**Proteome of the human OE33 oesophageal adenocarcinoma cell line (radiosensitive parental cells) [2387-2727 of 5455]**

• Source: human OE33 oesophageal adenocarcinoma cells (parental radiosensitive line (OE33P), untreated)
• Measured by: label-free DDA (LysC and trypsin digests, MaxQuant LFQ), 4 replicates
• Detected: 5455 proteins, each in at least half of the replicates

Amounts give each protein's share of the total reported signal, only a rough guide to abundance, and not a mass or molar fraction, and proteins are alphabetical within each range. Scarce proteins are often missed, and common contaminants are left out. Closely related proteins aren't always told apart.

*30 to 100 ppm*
• AARSD1
• ABCB6
• ACAA1
• ACADM
• ACADSB
• AGR2
• AKAP1
• ALG6
• ALG8
• AMFR
• AMPD2
• ANAPC2
• ANKRD13A
• ANO1
• APPL1
• ARFGEF3
• ARFIP1
• ARHGEF16
• ASAH1
• ATAD3B
• ATOX1
• ATP2B1
• ATP5IF1
• ATP5PF
• ATP6AP2
• ATP6V1F
• B4GALT4
• BCAS2
• BCL2L1
• BIN1
• BPNT1
• BPTF
• CAMSAP2
• CARHSP1
• CARMIL1
• CARS1
• CD151
• CD2AP
• CD2BP2
• CD81
• CHMP2A
• CHPF
• CISD3
• CKS2
• CLASP2
• CLPB
• CMPK1
• CNOT9
• COG6
• CORO7
• COX15
• CSRP1
• CSTF2T
• CTSZ
• CUL5
• CWC25
• CYP2S1
• DCTN3
• DDAH1
• DDT/DDTL
• DERA
• DIMT1
• DLG1
• DNAJB6
• DOCK6
• DPP9
• DTD1
• DTX3L
• DUSP14
• DYNLRB1
• EHBP1L1
• EHMT2
• EIF2B2
• EMC10
• EMC6
• EML3
• EPHA1
• ERGIC3
• EXOC4
• EXOSC1
• FAM83D
• FAR1
• FBLIM1
• FHOD1
• FIBP
• FOXRED1
• FUCA2
• GALNT12
• GCDH
• GCLM
• GCSH
• GLB1
• GLMN
• GNAQ
• GNG12
• GNS
• GOLIM4
• GOLPH3
• GORASP2
• GPAT3
• GPKOW
• GPT2
• GRHPR
• GSK3B
• GTF2E1
• GTF2F1
• GTF3C5
• GUSB
• H2AC21
• HDAC7
• HEBP2
• HERC4
• HIBCH
• HOOK3
• HSF1
• HSPA14
• IFITM3
• ILKAP
• IMPDH1
• INTS5
• IQGAP3
• IWS1
• KDM3B
• KEAP1
• KIAA2013
• KIF2C
• KIFBP
• LAMP2
• LANCL2
• LMF2
• LPCAT3
• LRATD2
• LRCH4
• LSM6
• LSM7
• LYPLA2
• MAP1S
• MAP2K1
• MAPK14
• MAPKAPK3
• MBNL1
• MCFD2
• ME1
• MED1
• MED14
• MED15
• METAP2
• METTL1
• MIA3
• MIOS
• MIX23
• MLF2
• MMP15
• MON1B
• MPC2
• MRPL14
• MRPL15
• MRPL3
• MRPL47
• MRPL48
• MRPL53
• MRPL55
• MRPS18A
• MRPS18B
• MSMO1
• MSTO1
• MT-ND5
• MTHFD2
• MTPAP
• MTPN
• MUC20
• MUC4
• MYO5A
• NACC1
• NAGK
• NDC1
• NDUFAF4
• NELFE
• NEU1
• NFKBIB
• NHLRC2
• NKRF
• NMD3
• NME4
• NOL7
• NOP53
• NOSIP
• NR2F2/NR2F1
• NT5C3A
• NTPCR
• NUBP1
• NUFIP2
• NUMB
• NUP35
• NUP43
• OCIAD1
• ODR4
• OSBPL8
• OSTF1
• OXCT1
• PAPOLA
• PARD3
• PARN
• PBDC1
• PBK
• PELO
• PHF5A
• PHKB
• PHKG2
• PHLDA1
• PIGU
• PIP4K2B
• PLCG1
• PLEKHA7
• PLK1
• PLPP2
• PML
• POLE
• POLR2E
• PPCS
• PPP2R1B
• PPP4R3A
• PPWD1
• PRIM2
• PRKCG
• PRKCI
• PROCR
• PRPS2
• PSMB10
• PSMD10
• PSMD9
• PTGES
• PUM2
• PURA
• PXN
• QSOX2
• RAB22A
• RAB32
• RABEP2
• RABGAP1
• RABGGTB
• RAP1GDS1
• RASA1
• RHOG
• RHOT2
• RIC8A
• RIOX1
• RMDN3
• RPA2
• RPP38
• RPS6KA1
• RRP7A
• RSU1
• S100P
• SBF1
• SCAF8
• SDC4
• SEC24A
• SELENOT
• SEMA3C
• SEPHS1
• SEPTIN10
• SF3B4
• SGTA
• SKIC2
• SLC12A9
• SLC25A17
• SLC38A2
• SMC5
• SMG1
• SNX3
• SORT1
• SPG21
• SPOUT1
• SPRYD4
• SRPK2
• SRRM1
• SRSF11
• STAG1
• STARD7
• STAT6
• STEAP3
• SYNE2
• SYNJ2BP
• TAF6
• TAOK3
• TBC1D10B
• TERF2IP
• TEX264
• TFCP2
• THOC3
• TIMELESS
• TIMMDC1
• TIMP1
• TM9SF1
• TM9SF2
• TMED3
• TMED5
• TMEM167A
• TMEM201
• TMEM30A
• TMEM87A
• TOLLIP
• TOR1AIP2
• TPBG
• TPM2
• TRAFD1
• TRAPPC3
• TRIM27
• TTC27
• TTC9C
• TTI1
• TUBG1/TUBG2
• UBA3
• UBE2J1
• UBE2K
• UBE3C
• UBE4A
• UBL5
• UCK2
• UFC1
• UFD1
• URGCP
• URM1
• UROD
• USP24
• UTP6
• VAC14
• VAMP3
• VAMP7
• VMA21
• VPS4B
• VPS52
• VRK1
• WASF2
• WDFY1
• WDR33
• WLS
• YARS2
• ZNF598
• ZNF638